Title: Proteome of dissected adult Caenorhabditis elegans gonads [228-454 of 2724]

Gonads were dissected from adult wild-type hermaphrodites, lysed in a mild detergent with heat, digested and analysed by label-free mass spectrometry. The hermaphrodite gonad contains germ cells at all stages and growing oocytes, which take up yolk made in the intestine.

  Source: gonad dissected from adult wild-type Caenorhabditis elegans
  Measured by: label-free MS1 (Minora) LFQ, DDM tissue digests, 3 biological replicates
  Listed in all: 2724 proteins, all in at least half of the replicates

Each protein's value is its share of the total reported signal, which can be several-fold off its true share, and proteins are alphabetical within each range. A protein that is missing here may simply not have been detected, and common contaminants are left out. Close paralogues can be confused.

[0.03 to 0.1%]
gene name	accession	protein name
aars-2	O01541	Alanine--tRNA ligase, cytoplasmic
abcf-2	G5EFG4	ABC transporter, class F
acbp-1	O01805	Acyl-CoA-binding protein homolog 1
acdh-12	Q19057	Acyl CoA DeHydrogenase
acer-1	Q18599	Acetyl-CoA hydrolase
acp-6	Q9GUF2	ACid Phosphatase family
acs-4	Q20121	Fatty Acid CoA Synthetase family
adk-1	Q93934	Adenosine kinase
akap-1	Q09285	KH domain-containing protein akap-1
alh-1	Q20780	Aldedh domain-containing protein
alh-8	P52713	Probable methylmalonate-semialdehyde/malonate-semialdehyde dehydrogenase [acylating], mitochondrial
aly-2	O62183	FoP_duplication domain-containing protein
aly-3	Q21559	FoP_duplication domain-containing protein
anc-1	Q9N4M4	Nuclear anchorage protein 1
ard-1	Q19102	Alcohol/Ribitol Dehydrogenase family
arf-3	G5EFK4	ADP-ribosylation factor
asg-1	P90921	Probable ATP synthase subunit g 1, mitochondrial
asp-1	G5EEI4	Aspartic protease 1
atad-3	Q20748	ATPase family AAA domain-containing protein 3
B0511.6	O61815	ATP-dependent RNA helicase
C07D8.6	P91020	Aldo_ket_red domain-containing protein
C18A3.3	Q09958	Probable rRNA-processing protein EBP2 homolog
C24H12.4	O17157	ATP-dependent RNA helicase
C29F7.2	O17621	CHK domain-containing protein
calu-1	G5EBH7	CALUmenin (Calcium-binding protein) homolog
cct-3	Q9N4J8	T-complex protein 1 subunit gamma
cdc-48.1	P54811	Transitional endoplasmic reticulum ATPase homolog 1
CELE_F23C8.5	Q9TXI4	Electron transfer flavoprotein subunit beta
CELE_F36A2.7	P90860	Cytochrome c oxidase subunit 4
CELE_F53F4.11	Q20720	Ribosomal L1 domain-containing protein
CELE_F59C6.5	Q93831	NADH dehydrogenase [ubiquinone] 1 beta subcomplex subunit 10
CELE_H06I04.3	Q9N5N9	Putative rRNA methyltransferase
CELE_R04F11.2	Q21732	ATP synthase subunit e, mitochondrial
CELE_T02G5.7	Q22101	Acetyl-CoA C-acetyltransferase
CELE_T02H6.11	Q9N5E4	Cytochrome b-c1 complex subunit 7
CELE_T12G3.4	Q22437	Adipocyte plasma membrane-associated protein
CELE_T13F3.6	O18089	DUF19 domain-containing protein
CELE_Y55F3AM.13	Q9N362	FH2 domain-containing protein
CELE_Y65B4A.6	Q9BL61	RNA helicase
CELE_Y69A2AR.18	Q95XJ0	ATP synthase subunit gamma
CELE_Y75B8A.7	Q9XW58	U3 small nucleolar ribonucleoprotein protein MPP10
cey-4	G5EDV3	CSD domain-containing protein
chc-1	P34574	Probable clathrin heavy chain 1
cisd-3.1	Q9U3A1	CDGSH Iron Sulfur Domain protein homolog
cmd-1	O16305	Calmodulin
cox-4	Q9U329	Cytochrome c oxidase subunit 4
cox-5A	P55954	Cytochrome c oxidase subunit 5A, mitochondrial
cox-6A	Q20779	Cytochrome c oxidase subunit 6A, mitochondrial
cox-6b	Q9BL34	Cytochrome OXidase assembly protein
cpl-1	O45734	Cathepsin L-like
cri-3	Q21018	Conserved regulator of innate immunity protein 3
csr-1	H2KZD5	Piwi domain-containing protein
cyc-1	Q18853	Cytochrome c domain-containing protein
cyc-2.1	P19974	Cytochrome c 2.1
cyn-5	P52013	Peptidyl-prolyl cis-trans isomerase 5
daf-41	Q23280	Co-chaperone protein daf-41
ddx-19	Q22308	RNA helicase
ddx-27	Q95XM9	RNA helicase
dhc-1	Q19020	Dynein heavy chain, cytoplasmic
dlst-1	O45148	Dihydrolipoyllysine-residue succinyltransferase component of 2-oxoglutarate dehydrogenase complex, mitochondrial
dnj-12	O45502	DNaJ domain (Prokaryotic heat shock protein)
ech-6	P34559	Probable enoyl-CoA hydratase, mitochondrial
eef-1B.1	P34460	Probable elongation factor 1-beta/1-delta 1
ehbp-1	G5ECW3	EH (Eps-15-homology) domain Binding Protein family
eif-2alpha	Q9BKU3	Eukaryotic translation initiation factor 2 subunit 1
eif-3.D	P30642	Eukaryotic translation initiation factor 3 subunit D
eif-3.E	O61820	Eukaryotic translation initiation factor 3 subunit E
eif-3.G	Q19706	Eukaryotic translation initiation factor 3 subunit G
eif-3.H	O01974	Eukaryotic translation initiation factor 3 subunit H
eif-3.K	Q9XUP3	Eukaryotic translation initiation factor 3 subunit K
enpl-1	Q22235	Endoplasmin homolog
epi-1	Q21313	Laminin-like protein epi-1
erfa-1	O16520	Eukaryotic peptide chain release factor subunit 1
erfa-3	O45622	Tr-type G domain-containing protein
exc-15	Q22352	Aldo_ket_red domain-containing protein
F27D4.1	Q93615	Probable electron transfer flavoprotein subunit alpha, mitochondrial
F58F12.1	Q09544	ATP synthase subunit delta, mitochondrial
fars-3	Q19713	Phenylalanine--tRNA ligase beta subunit
fasn-1	P91871	Carrier domain-containing protein
fkb-2	Q9U2Q8	peptidylprolyl isomerase
fkb-6	O45418	peptidylprolyl isomerase
fum-1	O17214	Probable fumarate hydratase, mitochondrial
garr-1	Q9TYK1	Probable H/ACA ribonucleoprotein complex subunit 1-like protein
glh-4	O76743	ATP-dependent RNA helicase glh-4
glrx-21	Q9N4P2	Glutaredoxin domain-containing protein
gpi-1	Q7K707	Glucose-6-phosphate isomerase
gyf-1	Q09237	GYF domain-containing protein gyf-1
hil-5	O01833	Histone H1.5
him-4	G5EG33	EGF-like domain-containing protein
hip-1	G5EE04	STI1 domain-containing protein
hpd-1	Q22633	4-hydroxyphenylpyruvate dioxygenase
hprt-1	Q9NF11	Hypoxanthine phosphoribosyltransferase
hrpa-1	Q22037	Heterogeneous nuclear ribonucleoprotein A1
hrpk-1	P91277	Heterogeneous nuclear ribonucleoprotein K homolog
hsp-3	P27420	Heat shock 70 kDa protein C
idha-1	Q93714	Probable isocitrate dehydrogenase [NAD] subunit alpha, mitochondrial
ife-3	O61955	Eukaryotic translation initiation factor 4E-3
ifet-1	Q20898	Translational repressor ifet-1
iff-2	Q20751	Eukaryotic translation initiation factor 5A-2
iffb-1	G5EGT7	Eukaryotic translation initiation factor 5B
ifg-1	A0A486WX07	MIF4G domain-containing protein
imb-3	Q9N5V3	Importin N-terminal domain-containing protein
immt-2	Q9XXN2	MICOS complex subunit MIC60-2
isp-1	O44512	Cytochrome b-c1 complex subunit Rieske, mitochondrial
kat-1	Q22100	Acetyl-CoA acetyltransferase homolog, mitochondrial
kdp-1	Q95PZ1	KASH (Klarsicht/ANC-1/Syne Homology) Domain Protein
laf-1	D0PV95	ATP-dependent RNA helicase laf-1
lap-2	Q27245	Putative aminopeptidase W07G4.4
lbp-9	Q965W1	Fatty acid-binding protein homolog 9
lea-1	H2FLL1	Plant Late Embryo Abundant (LEA) related
lec-6	Q9N384	Galectin
let-754	P34346	Adenylate kinase
lev-11	Q22866	Tropomyosin isoforms a/b/d/f
lpd-7	Q95Y89	Pescadillo homolog
mai-2	O44441	ATPase inhibitor mai-2, mitochondrial
maph-1.2	A9UJN7	Microtubule-Associated Protein Homolog
mccc-1	O45430	MethylCrotonoyl-Coenzyme A Carboxylase (Alpha)
mel-32	P50432	Serine hydroxymethyltransferase
nasp-2	O17687	SHNi-TPR domain-containing protein
nduv-2	Q20719	Probable NADH dehydrogenase [ubiquinone] flavoprotein 2, mitochondrial
nex-1	G5EEA8	Annexin
ngp-1	Q9XXN4	Nucleolar GTP-binding protein 2
nifk-1	Q22135	RRM domain-containing protein
nmy-2	G5EBY3	Non-muscle MYosin
nola-3	Q9XVR8	Putative H/ACA ribonucleoprotein complex subunit 3
npp-12	P91495	Nuclear Pore complex Protein
npp-21	A0A486WX27	Nuclear Pore complex Protein
nrde-2	G5EG51	Nuclear exosome regulator NRDE2
nsun-1	Q9TYV5	26S rRNA (cytosine-C(5))-methyltransferase nsun-1
nuo-4	Q21233	NADH dehydrogenase [ubiquinone] 1 alpha subcomplex subunit 10, mitochondrial
ogdh-1	O61199	2-oxoglutarate dehydrogenase, mitochondrial
ola-1	P91917	Obg-like ATPase 1
paa-1	Q09543	Probable serine/threonine-protein phosphatase PP2A regulatory subunit
pam-1	Q4TT88	Puromycin-sensitive aminopeptidase
pars-1	Q22620	proline--tRNA ligase
pas-1	O17586	Proteasome subunit alpha type-6
pas-2	Q27488	Proteasome subunit alpha type-2
pas-3	Q9N599	Proteasome subunit alpha type-4
pas-7	Q09583	Proteasome subunit alpha type-3
pbs-2	O62102	Proteasome subunit beta
pbs-7	P90868	Proteasome subunit beta
pdha-1	P52899	Probable pyruvate dehydrogenase E1 component subunit alpha, mitochondrial
pdhb-1	O44451	Pyruvate dehydrogenase E1 component subunit beta, mitochondrial
perm-2	O44145	PERMeable eggshell
pgk-1	P91427	Probable phosphoglycerate kinase
pgl-3	G5EBV6	Guanyl-specific ribonuclease pgl-3
phb-2	P50093	Mitochondrial prohibitin complex protein 2
pid-3	O76616	Protein pid-3
pod-2	H2L0M0	acetyl-CoA carboxylase
pqn-59	O61708	Prion-like (glutamine/asparagine-rich) domain bearing protein pqn-59
prdx-3	Q21824	Probable peroxiredoxin prdx-3
prg-1	P90786	Piwi-like protein
prmt-1	Q9U2X0	Protein arginine N-methyltransferase 1
prp-19	Q10051	Pre-mRNA-processing factor 19
prp-8	P34369	Pre-mRNA-splicing factor 8 homolog
puf-12	Q09622	Pumilio domain-containing protein 12
pygl-1	Q9N5U1	Alpha-1,4 glucan phosphorylase
pyk-1	B7WNA0	Pyruvate kinase
pyp-1	Q18680	Inorganic pyrophosphatase 1
rab-1	Q9UAQ6	RAB family
ran-1	O17915	GTP-binding nuclear protein ran-1
rars-1	Q19825	Probable arginine--tRNA ligase, cytoplasmic
rbm-28	O62325	RNA Binding Motif protein homolog
rbm-3.1	O45712	RRM domain-containing protein
ribo-1	Q9GZH4	Dolichyl-diphosphooligosaccharide--protein glycosyltransferase subunit 1
rme-1	G5ECC3	Receptor Mediated Endocytosis
rpl-29	O45226	60S ribosomal protein L29
rpl-31	Q9U332	Large ribosomal subunit protein eL31
rpl-37A	Q9U2A8	Large ribosomal subunit protein eL43
rpn-11	O76577	26S proteasome non-ATPase regulatory subunit 14
rpn-12	Q23449	26S proteasome non-ATPase regulatory subunit 8
rpn-3	Q04908	26S proteasome non-ATPase regulatory subunit 3
rpn-6.1	Q20938	Probable 26S proteasome regulatory subunit rpn-6.1
rpn-8	O61792	MPN domain-containing protein
rpn-9	Q22253	26S proteasome non-ATPase regulatory subunit 13
rps-25	P52821	Small ribosomal subunit protein eS25
rpt-1	Q18787	26S proteasome regulatory subunit 7
rpt-2	O16368	Probable 26S proteasome regulatory subunit 4
rpt-3	P46502	Probable 26S proteasome regulatory subunit 6B
rpt-4	O17071	Probable 26S proteasome regulatory subunit 10B
rpt-6	Q9XTT9	26S proteasome regulatory subunit 8
rrsr-1	Q9XVT0	Ribosome biogenesis regulatory protein homolog
ruvb-2	Q9GZH2	RuvB-like 2
sars-1	Q18678	Probable serine--tRNA ligase, cytoplasmic
sca-1	G5EEK8	Calcium-transporting ATPase
sdha-2	O44954	Succinate dehydrogenase [ubiquinone] flavoprotein subunit, mitochondrial
snr-7	Q9N4G9	Probable small nuclear ribonucleoprotein G
snrp-200	Q9U2G0	U5 small nuclear ribonucleoprotein 200 kDa helicase
sod-1	P34697	Superoxide dismutase [Cu-Zn]
spat-2	A0A1I6CM95	Suppressor of PAr-Two defect
sqd-1	Q4W5P0	Homologous to Drosophila SQD (Squid) protein
sqv-4	Q19905	UDP-glucose 6-dehydrogenase
sti-1	O16259	Stress-induced-phosphoprotein 1
sucg-1	P53589	Succinate--CoA ligase [GDP-forming] subunit beta, mitochondrial
T07C4.3	A0A8S4SL88	ANK_REP_REGION domain-containing protein
T19H12.2	O01615	Acidic leucine-rich nuclear phosphoprotein 32-related protein 2
tald-1	Q966C7	Transaldolase
tars-1	P52709	Threonine--tRNA ligase, cytoplasmic
tcc-1	Q9GRZ9	Transmembrane and Coiled-Coil protein
toe-1	Q23495	HEAT repeat-containing protein 1 homolog
top-2	Q23670	DNA topoisomerase 2 top-2
tpi-1	Q10657	Triosephosphate isomerase
tpp-2	Q09541	Tripeptidyl-peptidase 2
ttr-16	P55955	Transthyretin-like protein 16
tufm-1	G5ECM6	Elongation factor Tu, mitochondrial
uba-1	Q27481	UBA_e1_C domain-containing protein
ubh-4	Q09444	Ubiquitin carboxyl-terminal hydrolase ubh-4
ucr-2.3	Q9TZ33	Peptidase_M16 domain-containing protein
unc-54	P02566	Myosin-4
vbh-1	Q65XX1	RNA helicase
vha-12	Q19626	V-type proton ATPase subunit B 1
vha-13	Q9XW92	V-type proton ATPase catalytic subunit A
wago-1	Q21770	Argonaute protein wago-1
wars-1	G5EDY2	tryptophan--tRNA ligase
Y39B6A.33	Q9NEU5	Ribosome biogenesis protein NOP53
Y48A6B.3	Q9XXD4	Putative H/ACA ribonucleoprotein complex subunit 2-like protein

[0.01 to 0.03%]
gene	accession	name
acaa-2	O45552	ACetyl-CoA Acyltransferase 2 homolog
CELE_ZK809.3	Q23597	NADH dehydrogenase [ubiquinone] 1 beta subcomplex subunit 6
eif-2gamma	Q95XR0	protein-synthesizing GTPase
F37C4.5	O44400	Protein F37C4.5
hmg-12	G5EDQ2	High mobility group protein hmg-12
nduf-11	Q17512	NADH Ubiquinone oxidoreductase Fe-S protein
npp-10	G5EEH9	Nuclear pore complex protein Nup98-Nup96
pbs-5	Q9XUV0	Proteasome subunit pbs-5
pbs-6	P34286	Proteasome subunit beta type-1
rpn-5	Q19324	PCI domain-containing protein
rpn-7	Q20585	26S proteasome non-ATPase regulatory subunit 6